Crabp2 Cellular retinoic acid-binding protein 2 in Rattus norvegicus

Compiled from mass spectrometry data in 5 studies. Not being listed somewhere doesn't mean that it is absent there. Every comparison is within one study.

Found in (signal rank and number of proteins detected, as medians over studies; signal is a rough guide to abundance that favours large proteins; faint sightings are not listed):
- heart primordium  rank 1000 of 7200 (1 study)
- primitive heart tube  rank 1600 of 7100 (1 study)
- trigeminal ganglion  rank 3100 of 4800 (1 study)
- neurointermediate lobe of pituitary  rank 4200 of 7800 (1 study)

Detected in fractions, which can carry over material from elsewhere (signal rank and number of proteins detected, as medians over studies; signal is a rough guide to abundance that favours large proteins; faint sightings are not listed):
- L6 myoblasts, membranes  rank 1700 of 6200 (1 study)

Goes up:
- membrane-enriched fraction of rat L6 myoblast cell line differentiated into myotubes; 3 days of differentiation vs undifferentiated myoblasts: 1.3-fold (n=3)

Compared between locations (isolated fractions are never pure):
- femoral bone tissue of rats; defect callus with scaffold vs contralateral bone, non-diabetic rats, 21 days: 2.3-fold higher (n=4)
- femoral bone tissue of rats; defect callus with scaffold vs contralateral bone, diabetic rats, 21 days: 1.5-fold higher (n=4)